Tmem245 Transmembrane protein 245, Mus musculus

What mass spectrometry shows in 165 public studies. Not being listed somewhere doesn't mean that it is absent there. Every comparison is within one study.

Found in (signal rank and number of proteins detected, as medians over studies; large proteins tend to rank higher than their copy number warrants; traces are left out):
- granulosa cells | #940 of 3200 (1 study)
- GT1-7 cells | #1200 of 3700 (1 study)
- subcutaneous adipose tissue | #2000 of 8700 (1 study)
- cortical astrocytes | #2000 of 6500 (1 study)
- visceral adipose tissue | #2500 of 8700 (1 study)
- oocytes | #1900 of 4700 (2 studies, 1600 to 2200)
- quadriceps muscle | #1800 of 4000 (1 study)
- cancer-associated fibroblasts | #2100 of 5500 (1 study)
- gonadal adipose tissue | #2400 of 6400 (1 study)
- gonadal white adipocytes | #2700 of 7600 (1 study)
- pancreas | #2700 of 7400 (2 studies, 2500 to 2800)
- lens | #1800 of 3200 (1 study)
- nucleus pulposus | #2100 of 4300 (1 study)
- primary myoblasts | #2100 of 4100 (1 study)
- B16-F10 cells | #2900 of 7400 (1 study)
- brain endothelial cells | #2200 of 4300 (4 studies, 1300 to 3000)
- heart | #2500 of 5600 (2 studies, 1800 to 3300)
- epididymal white adipose tissue | #2700 of 6200 (3 studies, 2000 to 2900)
- lung fibroblasts | #2900 of 7100 (1 study)
- tenocytes | #2700 of 6200 (1 study)
- podocytes | #2600 of 5500 (2 studies, 2200 to 3000)
- NIH-3T3 cells | #2400 of 4900 (3 studies, 2400 to 3500)
- kidney tubules | #2700 of 6100 (2 studies, 2200 to 3200)
- glomerulus | #2800 of 6100 (3 studies, 2000 to 3900)
- pancreatic islets | #3400 of 8400 (3 studies, 2000 to 3400)
- thoracic aorta | #3300 of 7900 (1 study)
- brown adipose tissue | #2900 of 6100 (3 studies, 2800 to 3300)
- spinal cord neural stem cells | #2800 of 5400 (1 study)
- B16 cells | #2900 of 5600 (1 study)
- Hepa 1-6 cells | #2600 of 4500 (1 study)
- frontal cortex | #2500 of 4200 (1 study)
- cortex | #3200 of 6700 (1 study)
- dorsal root ganglion | #3800 of 8800 (2 studies, 3500 to 4000)
- bEnd.3 cells | #2900 of 5300 (2 studies, 2400 to 3400)
- mini-oocytes | #3100 of 6000 (1 study)
- bone marrow-derived macrophages | #3200 of 6100 (3 studies, 2400 to 3500)
- kidney glomerulus | #3800 of 8800 (1 study)
- naive CD4+ T cells | #2500 of 3800 (1 study)
- Th17 cells | #3200 of 6000 (1 study)
- thalamus | #3900 of 8800 (1 study)
- olfactory bulb | #2500 of 3600 (1 study)
- adipose tissue | #3400 of 6500 (1 study)
- embryonic fibroblasts | #3500 of 6800 (12 studies, middle half 3300 to 4100)
- forebrain | #3700 of 7600 (1 study)
- subcutaneous white adipose tissue | #3300 of 6100 (3 studies, 2900 to 3500)
- lung | #3800 of 7900 (7 studies, 2500 to 4300)
- prefrontal cortex | #3300 of 5600 (2 studies, 2400 to 4200)
- fibroblasts | #3900 of 7900 (1 study)
- cerebral cortex | #3700 of 7200 (3 studies, 3700 to 5400)
- hepatoma cells | #4100 of 8600 (1 study)
- NSC-34 cells | #3600 of 6300 (1 study)
- hypothalamus | #3800 of 7100 (3 studies, 3300 to 4800)
- microglia | #3900 of 7400 (3 studies, 120 to 4200)
- aorta | #3200 of 4800 (1 study)
- hippocampal neurons | #4200 of 8000 (1 study)
- cortical neurons | #3900 of 6900 (3 studies, 460 to 4800)
- ovary | #4200 of 7900 (1 study)
- colon epithelial cells | #3200 of 4700 (1 study)
- CD4+ T cells | #4000 of 7200 (2 studies, 3800 to 4200)
- primary neurons | #4600 of 9200 (1 study)
- Ba/F3 cells | #3600 of 5700 (1 study)
- sciatic nerve | #4000 of 7100 (2 studies, 4000 to 4100)
- activated CD4+ T cells | #3300 of 4800 (1 study)
- N9 microglia | #3900 of 6300 (1 study)
- lung tumor | #3600 of 5500 (1 study)
- IMG microglial cells | #4300 of 7700 (2 studies, 3400 to 5200)
- spinal cord stem cell cultures | #4300 of 7700 (1 study)
- MEF cells | #3500 of 5100 (1 study)
- brain | #4100 of 6900 (12 studies, middle half 3800 to 4700)
- stomach | #4400 of 8000 (2 studies, 3800 to 5000)
- hippocampus | #4300 of 7300 (3 studies, 3700 to 4300)
- skeletal muscle | #4400 of 7500 (2 studies, 4200 to 4600)
- retina | #4400 of 7500 (2 studies, 4200 to 4700)
- liver | #4300 of 6900 (12 studies, middle half 3700 to 4600)
- T cells | #4000 of 6100 (1 study)
- spinal cord macrophages | #4800 of 8400 (1 study)
- RAW264.7 cells | #4100 of 6200 (1 study)
- muscle stem cells | #4300 of 6900 (1 study)
- intestine | #4700 of 8000 (1 study)
- spleen | #4800 of 8200 (4 studies, 4500 to 5500)
- kidney | #4600 of 7400 (7 studies, 2700 to 5600)
- embryo head | #4600 of 7400 (1 study)
- small intestine | #4500 of 6900 (1 study)
- somites | #4900 of 7800 (1 study)
- cardiac outflow tract | #4400 of 6200 (1 study)
- hepatocytes | #4700 of 7100 (2 studies, 4400 to 5100)
- testis | #5500 of 9600 (2 studies, 5000 to 6000)
- jejunum | #5000 of 7600 (2 studies, 3200 to 6700)
- striatum | #5200 of 8300 (2 studies, 5000 to 5400)
- spermatocytes | #4800 of 7000 (1 study)
- posterior presomitic mesoderm | #5100 of 7400 (1 study)
- anterior presomitic mesoderm | #5200 of 7800 (1 study)
- glomeruli | #5900 of 9700 (1 study)
- BV-2 cells | #5700 of 8100 (1 study)

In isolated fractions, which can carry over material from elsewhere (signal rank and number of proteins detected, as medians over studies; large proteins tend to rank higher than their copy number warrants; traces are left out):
- bone marrow, membranes | #1800 of 8900 (1 study)

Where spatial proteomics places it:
- endoplasmic reticulum and golgi apparatus | E14TG2a cells

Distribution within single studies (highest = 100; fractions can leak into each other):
- late 1-cell embryo 100, late 2-cell embryo 98, MII oocytes 91, 4-cell embryo 77, down to blastocyst 27
- brain 100, kidney 82, liver 56
- gonadal adipose tissue 100, subcutaneous white adipose tissue 73, spleen 40, brain 31, down to large intestine 19
- fractions of 4T1 cells: 2800 g pellet 100, motile vesicles 83, blebbisomes 49, large extracellular vesicles 18

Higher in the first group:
- Myc knockout vs control — splenic follicular B cells from mice, sorted and activated in culture with anti-IgM and IL-4 for 24 h — 1.5-fold (n=3)
- Compound 27 Elovl1 inhibitor (7 days) vs vehicle — membrane fraction of bone marrow cells from INR leukemic mice co-cultured with bone marrow endothelial cells — 1.6-fold (n=3)
- CD3/CD28 activation for 24 h vs non-stimulated, empty vector — primary CD4+ T cells from mice transduced with an empty vector — 2.2-fold (n=4)
- CD3/CD28 activation for 48 h vs non-stimulated, empty vector — primary CD4+ T cells from mice transduced with an empty vector — 3.3-fold (n=4)
- CYLD-deficient vs wild-type, day 3 of reprogramming — mouse embryonic fibroblasts and early iPSC colonies during reprogramming with Yamanaka factors — 1.9-fold (n=3)
- CYLD-deficient vs wild-type, day 4 of reprogramming — mouse embryonic fibroblasts and early iPSC colonies during reprogramming with Yamanaka factors — 1.8-fold (n=3)
- hepatocyte-specific Atg7 knockout vs control — cytoplasmic fraction of livers from 3-month-old C57BL/6 mice — 1.6-fold
- hepatocyte Atg7 knockout with p62 S351A vs control — cytoplasmic fraction of livers from 3-month-old C57BL/6 mice — 2.3-fold
- osmotic stress (sucrose 450 mosm/L, 24 h) vs control medium, both mock transfected — mouse embryonic fibroblast (MEF) cells — 1.5-fold (n=5)
- tirapazamine-resistant subline (kept in 5 µM tirapazamine) vs parental line — mouse MH22a hepatoma cells — 1.4-fold (n=3)
- hypoxia vs normoxia, wild type — murine T cells — 1.7-fold (n=4)
- Mov10l1 conditional knockout vs littermate control — testes of adult mice — 1.7-fold (n=5)

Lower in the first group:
- activated vs naive — primary B cells from mouse lymph nodes — 3-fold (n=3)
- LPS and IL-4 (24 h) vs naive — CD19+ B cells sorted from lymph nodes of adult C57BL/6 mice — 1.5-fold (n=3)
- anti-IgM + anti-CD40 (40 h) vs naive — B cells purified from lymph nodes of adult C57BL/6 mice — 2.5-fold (n=3)
- anti-IgM + anti-CD40 + IL-4 (40 h) vs naive — B cells purified from lymph nodes of adult C57BL/6 mice — 1.7-fold (n=3)
- day 3 vs day 0 of reprogramming, CYLD-deficient — mouse embryonic fibroblasts and early iPSC colonies during reprogramming with Yamanaka factors — 1.6-fold (n=3)
- K6W-Ub transgenic vs wild type, at postnatal day 1 — whole lenses of postnatal day 1 C57BL/6J mice — 1.3-fold (n=3)
- postnatal day 30 vs postnatal day 1, wild type — whole lenses of postnatal day 30 C57BL/6J mice vs whole lenses of postnatal day 1 C57BL/6J mice — 1.4-fold (n=3)
- 14-week-old vs 4-week-old females — sciatic nerve of C57BL/6J mice — 1.6-fold (n=3)
- smooth muscle-specific LRP1 knockout vs wild type — superior mesenteric artery of 14-week-old mice — quantified only in wild type (n=4)

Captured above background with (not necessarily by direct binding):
- Nex-TurboID vs wild type without TurboID — streptavidin pull-downs of biotinylated proteins from brain of adult mice — 3.3-fold (n=3)

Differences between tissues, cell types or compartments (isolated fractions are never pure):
- MoVes vs large EVs — extracellular vesicles from mouse 4T1 breast cancer cells — 4-fold higher (n=3)
- brain capillary fraction vs whole brain lysate — Mus musculus — 2-fold higher (n=4)
- liver vs brain — Mus musculus — 1.8-fold lower (n=2)
- podocytes vs endothelial cells — Mus musculus — 2.3-fold higher (n=5)

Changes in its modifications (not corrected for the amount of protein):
- S12 phosphorylation (B1AZA5): chronic insulin vs untreated, both insulin-stimulated — mouse 3T3-L1 adipocytes differentiated in culture — 2.3-fold lower (n=4)
- S12 phosphorylation (B1AZA5): dexamethasone vs untreated, both insulin-stimulated — mouse 3T3-L1 adipocytes differentiated in culture — 2-fold lower (n=4)
- S12 phosphorylation (B1AZA5): TNF vs untreated, both insulin-stimulated — mouse 3T3-L1 adipocytes differentiated in culture — 2.4-fold lower (n=4)
- S12 phosphorylation (B1AZA5): dexamethasone vs untreated, both unstimulated — mouse 3T3-L1 adipocytes differentiated in culture — 2.2-fold lower (n=4)
- S12 phosphorylation (B1AZA5): TNF vs untreated, both unstimulated — mouse 3T3-L1 adipocytes differentiated in culture — 3.4-fold lower (n=4)
- S12 phosphorylation (B1AZA5): JAK2 V617F vs wild-type JAK2, both untreated — mouse Ba/F3 pro-B cells expressing JAK2 — 2.3-fold lower (n=4)
- S12 phosphorylation (B1AZA5): Ybx1 shRNA knockdown vs non-targeting shRNA — mouse Ba/F3 pro-B cells expressing JAK2 V617F — 1.5-fold higher (n=4)
- S16 phosphorylation (B1AZA5): chronic insulin vs untreated, both insulin-stimulated — mouse 3T3-L1 adipocytes differentiated in culture — 2.3-fold lower (n=4)
- S16 phosphorylation (B1AZA5): dexamethasone vs untreated, both insulin-stimulated — mouse 3T3-L1 adipocytes differentiated in culture — 2-fold lower (n=4)
- S16 phosphorylation (B1AZA5): TNF vs untreated, both insulin-stimulated — mouse 3T3-L1 adipocytes differentiated in culture — 2.4-fold lower (n=4)
- S16 phosphorylation (B1AZA5): dexamethasone vs untreated, both unstimulated — mouse 3T3-L1 adipocytes differentiated in culture — 2.2-fold lower (n=4)
- S16 phosphorylation (B1AZA5): TNF vs untreated, both unstimulated — mouse 3T3-L1 adipocytes differentiated in culture — 3.4-fold lower (n=4)
- S16 phosphorylation (B1AZA5): MEK inhibitor vs DMSO — mouse Ba/F3 pro-B cells expressing JAK2 V617F — quantified only in MEK inhibitor (n=4)
- S16 phosphorylation (B1AZA5): long-acting glucagon analogue vs vehicle, chow diet — liver of mice — 2.4-fold lower (n=4)
- S323 phosphorylation (B1AZA5): 1 h of epiblast-like cell induction vs untreated — mouse embryonic stem cells (E14TG2a) differentiated towards epiblast-like cells — 6.9-fold higher (n=4)
- S323 phosphorylation (B1AZA5): 6 h of epiblast-like cell induction vs untreated — mouse embryonic stem cells (E14TG2a) differentiated towards epiblast-like cells — 5.6-fold higher (n=4)
- S324 phosphorylation (B1AZA5): JAK2 V617F vs wild-type JAK2, both untreated — mouse Ba/F3 pro-B cells expressing JAK2 — 2.2-fold higher (n=4)
- S324 phosphorylation (B1AZA5): human ULK1 re-expression vs vector control, both starved in HBSS — ULK1/ULK2 double knockout mouse embryonic fibroblasts — 2.7-fold lower (n=5)
- S327 phosphorylation (B1AZA5): LY2090314 (100 nM, 20 min) vs DMSO — mouse 3T3-L1 adipocytes differentiated in culture — 1.6-fold lower (n=4)
- S327 phosphorylation (B1AZA5): JAK2 V617F vs wild-type JAK2, both untreated — mouse Ba/F3 pro-B cells expressing JAK2 — 2.2-fold higher (n=4)
- S327 phosphorylation (B1AZA5): EPO vs untreated, wild-type JAK2 — mouse Ba/F3 pro-B cells expressing JAK2 — 1.6-fold higher (n=4)
- S327 phosphorylation (B1AZA5): ruxolitinib and EPO vs EPO alone, wild-type JAK2 — mouse Ba/F3 pro-B cells expressing JAK2 — 2.9-fold lower (n=4)
- S327 phosphorylation (B1AZA5): human ULK1 re-expression vs vector control, both starved in HBSS — ULK1/ULK2 double knockout mouse embryonic fibroblasts — 1.8-fold lower (n=5)
- S327 phosphorylation (B1AZA5): 1 h of epiblast-like cell induction vs untreated — mouse embryonic stem cells (E14TG2a) differentiated towards epiblast-like cells — 3.4-fold higher (n=4)
- S327 phosphorylation (B1AZA5): 4OHT induction of cRAF-ErT2 (2 h) vs non-induced, both with DMSO — Erk1-knockout, Erk2-null mouse embryonic stem cells expressing analogue-sensitive Erk2 Q103A and inducible cRAF-ErT2 — 2.3-fold higher (n=3)
- S327 phosphorylation (B1AZA5): 1-NM-PP1 vs DMSO pretreatment, both with 4OHT induction — Erk1-knockout, Erk2-null mouse embryonic stem cells expressing analogue-sensitive Erk2 Q103A and inducible cRAF-ErT2 — 1.9-fold lower (n=3)
- S327 phosphorylation (B1AZA5): pilocarpine-induced status epilepticus vs mock treatment, both 24 h after, diazepam given to both — hippocampus of adult male C57BL/6N mice — 1.4-fold higher (n=4)
- S327 phosphorylation (B1AZA5): Fgfr2 lacking exon 18 overexpression vs GFP — mouse NMuMG mammary epithelial cells stably expressing the indicated construct — 4.6-fold higher (n=4)
- S327 phosphorylation (B1AZA5): Fgfr2 lacking exon 18 vs full-length Fgfr2 — mouse NMuMG mammary epithelial cells stably expressing the indicated construct — 4.2-fold higher (n=4)
- S327 phosphorylation (B1AZA5): Fgfr2 lacking exon 18 fused to Bicc1 vs full-length Fgfr2 fused to Bicc1 — mouse NMuMG mammary epithelial cells stably expressing the indicated construct — 1.8-fold higher (n=3)
- S329 phosphorylation (B1AZA5): EPO vs untreated, wild-type JAK2 — mouse Ba/F3 pro-B cells expressing JAK2 — 2.7-fold higher (n=4)
- S329 phosphorylation (B1AZA5): pilocarpine-induced status epilepticus vs mock treatment, both 4 h after, diazepam given to both — hippocampus of adult male C57BL/6N mice — 1.6-fold lower (n=4)
- S868 phosphorylation (B1AZA5): high KCl (56 mM, 5 min) vs low KCl (5.6 mM, 5 min) — cultured hippocampal neurons from mouse embryos (DIV21) — 2.1-fold higher (n=4)
- S873 phosphorylation (B1AZA5): human ULK1 re-expression vs vector control, both starved in HBSS — ULK1/ULK2 double knockout mouse embryonic fibroblasts — 29-fold higher (n=5)
- S874 phosphorylation (B1AZA5): human ULK1 re-expression vs vector control, both starved in HBSS — ULK1/ULK2 double knockout mouse embryonic fibroblasts — 30-fold higher (n=5)